EGK_18478 Chromogranin-A in Macaca mulatta [G7MZ13]

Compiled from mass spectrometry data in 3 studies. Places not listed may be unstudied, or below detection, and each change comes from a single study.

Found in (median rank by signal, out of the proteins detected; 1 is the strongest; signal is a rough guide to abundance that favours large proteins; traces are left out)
- adrenal gland [no. 38 of 7100 (1 study)]
- aqueous humor [no. 100 of 170 (1 study)]
- hypothalamus [no. 2100 of 6100 (1 study)]
- frontal pole [no. 2100 of 6000 (1 study)]
- thyroid gland [no. 2400 of 5000 (1 study)]

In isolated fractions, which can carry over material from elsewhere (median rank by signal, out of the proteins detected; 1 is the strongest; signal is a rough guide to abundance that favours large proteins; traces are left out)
- prefrontal cortex, heat-stable fraction [no. 150 of 1200 (1 study)]

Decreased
- aqueous humor of rhesus macaques with porcine corneal xenografts | rejection ongoing vs surviving non-rejected graft | 3.4x (n=5)